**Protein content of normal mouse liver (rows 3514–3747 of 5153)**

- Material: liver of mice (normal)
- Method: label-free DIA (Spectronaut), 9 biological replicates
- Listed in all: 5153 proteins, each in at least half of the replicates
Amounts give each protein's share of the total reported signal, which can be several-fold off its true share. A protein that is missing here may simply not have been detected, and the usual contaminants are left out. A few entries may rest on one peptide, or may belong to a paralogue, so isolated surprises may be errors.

gene	protein	abundance (ppm)	detected_in
Ncald	Neurocalcin-delta	8.1	9/9
Bles03	UPF0696 protein C11orf68 homolog	8.1	9/9
Cyp39a1	24-hydroxycholesterol 7-alpha-hydroxylase	8.1	9/9
Mrpl41	Large ribosomal subunit protein mL41	8.1	9/9
Sh3glb1	Endophilin-B1	8.1	9/9
Tatdn1	Deoxyribonuclease TATDN1	8.1	9/9
Pik3r4	Phosphoinositide 3-kinase regulatory subunit 4	8.1	9/9
Rbm25	RNA-binding protein 25	8.1	9/9
Ppp4r2	Serine/threonine-protein phosphatase 4 regulatory subunit 2	8.1	9/9
Dhx36	ATP-dependent DNA/RNA helicase DHX36	8.1	9/9
Pde4dip	Myomegalin	8.1	7/9
Srp19	Signal recognition particle 19 kDa protein	8.1	8/9
Zfyve21	Zinc finger FYVE domain-containing protein 21	8.1	9/9
Ngly1	Peptide-N(4)-(N-acetyl-beta-glucosaminyl)asparagine amidase	8.1	9/9
Cwf19l1	CWF19-like protein 1	8.1	9/9
Bola3	BolA-like protein 3	8	9/9
Alg11	GDP-Man:Man(3)GlcNAc(2)-PP-Dol alpha-1,2-mannosyltransferase	8	9/9
Dctn4	Dynactin subunit 4	8	9/9
Brox	BRO1 domain-containing protein BROX	8	9/9
Appl1	DCC-interacting protein 13-alpha	8	9/9
Gopc	Golgi-associated PDZ and coiled-coil motif-containing protein	8	9/9
Aif1	Allograft inflammatory factor 1	8	8/9
Pltp	Phospholipid transfer protein	8	9/9
Selenos	Selenoprotein S	8	9/9
Nubp2	Cytosolic Fe-S cluster assembly factor NUBP2	8	9/9
Fdft1	Squalene synthase	8	9/9
Ado	2-aminoethanethiol dioxygenase	8	9/9
Zw10	Centromere/kinetochore protein zw10 homolog	8	9/9
Hnrnpll	Heterogeneous nuclear ribonucleoprotein L-like	8	9/9
Plrg1	Pleiotropic regulator 1	8	9/9
Strn	Striatin	8	9/9
Sqle	Squalene monooxygenase	8	9/9
Susd2	Sushi domain-containing protein 2	8	9/9
Rras2	Ras-related protein R-Ras2	8	9/9
Dolpp1	Dolichyldiphosphatase 1	8	9/9
Hbb-b2	Hemoglobin subunit beta-2	8	8/9
Hgs	Hepatocyte growth factor-regulated tyrosine kinase substrate	8	9/9
Washc4	WASH complex subunit 4	8	9/9
Mon2	Protein MON2 homolog	8	9/9
Rdh13	Retinol dehydrogenase 13	8	9/9
Guf1	Translation factor Guf1, mitochondrial	7.9	8/9
Tp53rkb	EKC/KEOPS complex subunit Tp53rkb	7.9	9/9
Kif27	Kinesin-like protein KIF27	7.9	6/9
Os9	Protein OS-9	7.9	9/9
Pisd	Phosphatidylserine decarboxylase proenzyme, mitochondrial	7.9	9/9
Mrpl55	Large ribosomal subunit protein mL55	7.9	9/9
Chid1	Chitinase domain-containing protein 1	7.9	9/9
Shank3	SH3 and multiple ankyrin repeat domains protein 3	7.9	7/9
Bcl2l1	Bcl-2-like protein 1	7.9	9/9
Cpn1	Carboxypeptidase N catalytic chain	7.9	9/9
Lipt1	Lipoyl amidotransferase LIPT1, mitochondrial	7.9	9/9
Polr2i	DNA-directed RNA polymerase II subunit RPB9	7.9	9/9
Yap1	Transcriptional coactivator YAP1	7.9	9/9
Itsn1	Intersectin-1	7.9	9/9
Ythdf1	YTH domain-containing family protein 1	7.9	9/9
Hint3	Adenosine 5'-monophosphoramidase HINT3	7.9	9/9
Lims1	LIM and senescent cell antigen-like-containing domain protein 1	7.8	8/9
Rpl22l1	Ribosomal protein eL22-like 1	7.8	9/9
Phlda1	Pleckstrin homology-like domain family A member 1	7.8	9/9
Taok3	Serine/threonine-protein kinase TAO3	7.8	9/9
Prpf4	U4/U6 small nuclear ribonucleoprotein Prp4	7.8	9/9
Mtpap	Poly(A) RNA polymerase, mitochondrial	7.8	9/9
Cd302	CD302 antigen	7.8	9/9
Nubp1	Cytosolic Fe-S cluster assembly factor NUBP1	7.8	9/9
Tmem43	Transmembrane protein 43	7.8	9/9
Get4	Golgi to ER traffic protein 4 homolog	7.8	9/9
Acyp2	Acylphosphatase-2	7.8	9/9
Commd9	COMM domain-containing protein 9	7.8	9/9
Napg	Gamma-soluble NSF attachment protein	7.8	9/9
Smap1	Stromal membrane-associated protein 1	7.8	9/9
Otud6b	Deubiquitinase OTUD6B	7.8	9/9
Atxn10	Ataxin-10	7.8	9/9
Myl9	Myosin regulatory light polypeptide 9	7.8	8/9
Sil1	Nucleotide exchange factor SIL1	7.8	9/9
Cav1	Caveolin-1	7.8	9/9
Ppp1r12a	Protein phosphatase 1 regulatory subunit 12A	7.8	9/9
Nmrk1	Nicotinamide riboside kinase 1	7.8	9/9
Ap5z1	AP-5 complex subunit zeta-1	7.8	9/9
Pi4ka	Phosphatidylinositol 4-kinase alpha	7.8	9/9
Atg4b	Cysteine protease ATG4B	7.8	9/9
Trmt1	tRNA (guanine(26)-N(2))-dimethyltransferase	7.8	6/9
Mgat1	Alpha-1,3-mannosyl-glycoprotein 2-beta-N-acetylglucosaminyltransferase	7.7	9/9
Nemf	Ribosome quality control complex subunit NEMF	7.7	9/9
Enoph1	Enolase-phosphatase E1	7.7	9/9
Icam2	Intercellular adhesion molecule 2	7.7	9/9
Ago1	Protein argonaute-1	7.7	8/9
Bco2	Carotenoid-cleaving dioxygenase, mitochondrial	7.7	9/9
Sptb	Spectrin beta chain, erythrocytic	7.7	9/9
Prkce/Prkch	Protein kinase C epsilon type	7.7	9/9
Atpaf1	ATP synthase mitochondrial F1 complex assembly factor 1	7.7	8/9
Alg9	Alpha-1,2-mannosyltransferase ALG9	7.7	9/9
Stx5	Syntaxin-5	7.7	9/9
Sf3b4	Splicing factor 3B subunit 4	7.7	9/9
Parp12	Protein mono-ADP-ribosyltransferase PARP12	7.7	9/9
Gtf2i	General transcription factor II-I	7.7	9/9
Pls1	Plastin-1	7.6	5/9
Thumpd3	tRNA (guanine(6)-N(2))-methyltransferase THUMP3	7.6	9/9
Fcho2	F-BAR domain only protein 2	7.6	9/9
Tbc1d10a	TBC1 domain family member 10A	7.6	9/9
Nifk	MKI67 FHA domain-interacting nucleolar phosphoprotein	7.6	9/9
Uba6	Ubiquitin-like modifier-activating enzyme 6	7.6	9/9
Nup88	Nuclear pore complex protein Nup88	7.6	9/9
Zranb2	Zinc finger Ran-binding domain-containing protein 2	7.6	9/9
Pnkd	Probable thioesterase PNKD	7.6	9/9
Fam114a2	Protein FAM114A2	7.6	9/9
Degs1	Sphingolipid delta(4)-desaturase DES1	7.6	9/9
Cnp	2',3'-cyclic-nucleotide 3'-phosphodiesterase	7.6	9/9
Syne2	Nesprin-2	7.6	9/9
H2-Q7	H-2 class I histocompatibility antigen, Q7 alpha chain	7.6	9/9
Nup54	Nuclear pore complex protein Nup54	7.6	9/9
Hypk	Huntingtin-interacting protein K	7.5	9/9
St3gal1	CMP-N-acetylneuraminate-beta-galactosamide-alpha-2,3-sialyltransferase 1	7.5	9/9
Nop53	Ribosome biogenesis protein NOP53	7.5	9/9
Cpb2	Carboxypeptidase B2	7.5	9/9
Golga5	Golgin subfamily A member 5	7.5	9/9
Shfl	Shiftless antiviral inhibitor of ribosomal frameshifting protein homolog	7.5	9/9
Nop2	28S rRNA (cytosine-C(5))-methyltransferase	7.5	9/9
Ppp1r3b	Protein phosphatase 1 regulatory subunit 3B	7.5	9/9
Cdk5	Cyclin-dependent kinase 5	7.5	9/9
Rhbdd1	Rhomboid-related protein 4	7.5	9/9
Fscn1	Fascin	7.5	9/9
Fads6	Fatty acid desaturase 6	7.5	9/9
Mrps18c	Small ribosomal subunit protein bS18m	7.5	7/9
Rictor	Rapamycin-insensitive companion of mTOR	7.5	9/9
Enpp4	Bis(5'-adenosyl)-triphosphatase enpp4	7.5	9/9
Arl5a	ADP-ribosylation factor-like protein 5A	7.5	9/9
Vps18	Vacuolar protein sorting-associated protein 18 homolog	7.5	9/9
Rbm12	RNA-binding protein 12	7.5	9/9
Rab8b	Ras-related protein Rab-8B	7.4	9/9
Arhgef7	Rho guanine nucleotide exchange factor 7	7.4	9/9
Enpp3	Ectonucleotide pyrophosphatase/phosphodiesterase family member 3	7.4	9/9
Ubl4a	Ubiquitin-like protein 4A	7.4	9/9
Marchf6	E3 ubiquitin-protein ligase MARCHF6	7.4	9/9
Oxct1	Succinyl-CoA:3-ketoacid coenzyme A transferase 1, mitochondrial	7.4	9/9
Cars2	Probable cysteine--tRNA ligase, mitochondrial	7.4	9/9
Cdh1	Cadherin-1	7.4	9/9
Pde3b	cGMP-inhibited 3',5'-cyclic phosphodiesterase 3B	7.4	9/9
Usp15	Ubiquitin carboxyl-terminal hydrolase 15	7.4	9/9
Nup62	Nuclear pore glycoprotein p62	7.4	9/9
Tomm34	Mitochondrial import receptor subunit TOM34	7.4	9/9
Rusf1	RUS family member 1	7.4	9/9
Fhip2a	FHF complex subunit HOOK interacting protein 2A	7.3	9/9
Map2k4	Dual specificity mitogen-activated protein kinase kinase 4	7.3	9/9
Errfi1	ERBB receptor feedback inhibitor 1	7.3	9/9
Nup35	Nucleoporin NUP35	7.3	9/9
Gatb	Glutamyl-tRNA(Gln) amidotransferase subunit B, mitochondrial	7.3	9/9
Exosc2	Exosome complex component RRP4	7.3	9/9
Sema4g	Semaphorin-4G	7.3	9/9
Rabgap1	Rab GTPase-activating protein 1	7.3	9/9
Vbp1	Prefoldin subunit 3	7.3	9/9
Tamm41	Phosphatidate cytidylyltransferase, mitochondrial	7.3	9/9
Selenop	Selenoprotein P	7.3	9/9
Clec3b	Tetranectin	7.3	9/9
Bin1	Myc box-dependent-interacting protein 1	7.3	9/9
Eif2ak2	Interferon-induced, double-stranded RNA-activated protein kinase	7.3	9/9
Fhit	Bis(5'-adenosyl)-triphosphatase	7.3	9/9
Rft1	Man(5)GlcNAc(2)-PP-dolichol translocation protein RFT1	7.2	9/9
Rmnd5a	E3 ubiquitin-protein ligase RMND5A	7.2	9/9
Exoc8	Exocyst complex component 8	7.2	9/9
Msrb2	Methionine-R-sulfoxide reductase B2, mitochondrial	7.2	9/9
Arhgef12	Rho guanine nucleotide exchange factor 12	7.2	9/9
Unc119b	Protein unc-119 homolog B	7.2	9/9
Jak1	Tyrosine-protein kinase JAK1	7.2	9/9
Usp16	Ubiquitin carboxyl-terminal hydrolase 16	7.2	9/9
Fgl1	Fibrinogen-like protein 1	7.2	9/9
Prox1	Prospero homeobox protein 1	7.2	9/9
Slc35f6	Solute carrier family 35 member F6	7.2	9/9
Dcaf7	DDB1- and CUL4-associated factor 7	7.2	9/9
Nup210	Nuclear pore membrane glycoprotein 210	7.2	9/9
Ghdc	GH3 domain-containing protein	7.2	9/9
Smarcc2	SWI/SNF complex subunit SMARCC2	7.2	9/9
Pex13	Peroxisomal membrane protein PEX13	7.2	9/9
Sap18	Histone deacetylase complex subunit SAP18	7.2	9/9
Rbpms	RNA-binding protein with multiple splicing	7.2	9/9
Uba3	NEDD8-activating enzyme E1 catalytic subunit	7.2	9/9
Ighv3-6	Ig heavy chain V region 3-6	7.2	9/9
Rnmt	mRNA cap guanine-N(7) methyltransferase	7.2	9/9
Nudt6	Nucleoside diphosphate-linked moiety X motif 6	7.2	9/9
Usp24	Ubiquitin carboxyl-terminal hydrolase 24	7.2	9/9
Pxn	Paxillin	7.1	9/9
Oas1a	2'-5'-oligoadenylate synthase 1A	7.1	8/9
Creb1	Cyclic AMP-responsive element-binding protein 1	7.1	9/9
Dnase2	Deoxyribonuclease-2-alpha	7.1	9/9
Metap1d	Methionine aminopeptidase 1D, mitochondrial	7.1	9/9
Naalad2	N-acetylated-alpha-linked acidic dipeptidase 2	7.1	8/9
Atp6v1d	V-type proton ATPase subunit D	7.1	9/9
Fam107b	Protein FAM107B	7.1	9/9
Tubg1	Tubulin gamma-1 chain	7.1	9/9
Dnajc5	DnaJ homolog subfamily C member 5	7.1	9/9
Ppp2r5c	Serine/threonine-protein phosphatase 2A 56 kDa regulatory subunit gamma isoform	7.1	9/9
Cnot2	CCR4-NOT transcription complex subunit 2	7.1	9/9
Ppp1r2	Protein phosphatase inhibitor 2	7.1	9/9
P2rx4	P2X purinoceptor 4	7.1	9/9
Ncbp1	Nuclear cap-binding protein subunit 1	7	9/9
Akt2	RAC-beta serine/threonine-protein kinase	7	9/9
Cab39l	Calcium-binding protein 39-like	7	9/9
Acsl3	Fatty acid CoA ligase Acsl3	7	9/9
Dbr1	Lariat debranching enzyme	7	9/9
Fcsk	L-fucose kinase	7	9/9
Commd7	COMM domain-containing protein 7	7	9/9
Oard1	ADP-ribose glycohydrolase OARD1	7	9/9
Otulin	Ubiquitin thioesterase otulin	7	9/9
Tars2	Threonine--tRNA ligase, mitochondrial	7	9/9
Praf2	PRA1 family protein 2	7	9/9
Sh3gl1	Endophilin-A2	7	9/9
Ikbkg	NF-kappa-B essential modulator	7	7/9
Pcna	Proliferating cell nuclear antigen	6.9	9/9
Ttc39b	Tetratricopeptide repeat protein 39B	6.9	9/9
Lman2l	VIP36-like protein	6.9	9/9
Smyd5	Protein-lysine N-trimethyltransferase SMYD5	6.9	9/9
Dnajb2	DnaJ homolog subfamily B member 2	6.9	9/9
Eng	Endoglin	6.9	9/9
Nudt9	ADP-ribose pyrophosphatase, mitochondrial	6.9	8/9
Fn3k	Fructosamine-3-kinase	6.9	9/9
Atpaf2	ATP synthase mitochondrial F1 complex assembly factor 2	6.9	9/9
Snrpc	U1 small nuclear ribonucleoprotein C	6.9	9/9
Dnajb1	DnaJ homolog subfamily B member 1	6.9	9/9
Dxo	Decapping and exoribonuclease protein	6.9	9/9
Aars2	Alanine--tRNA ligase, mitochondrial	6.9	9/9
Gatad2a	Transcriptional repressor p66 alpha	6.9	9/9
Tmed1	Transmembrane emp24 domain-containing protein 1	6.9	9/9
Lxn	Latexin	6.9	9/9
Elac2	Zinc phosphodiesterase ELAC protein 2	6.8	9/9
Rrs1	Ribosome biogenesis regulatory protein homolog	6.8	9/9
Flii	Protein flightless-1 homolog	6.8	9/9
Bcas2	Pre-mRNA-splicing factor SPF27	6.8	9/9
Sumf1	Formylglycine-generating enzyme	6.8	9/9
Pigu	GPI-anchor transamidase component PIGU	6.8	8/9
Iglc2	Ig lambda-2 chain C region	6.8	8/9
Lgalsl	Galectin-related protein	6.8	9/9
Ripk1	Receptor-interacting serine/threonine-protein kinase 1	6.8	9/9
Dis3l2	DIS3-like exonuclease 2	6.8	9/9
Cdc42ep4	Cdc42 effector protein 4	6.8	9/9
Epn3	Epsin-3	6.8	9/9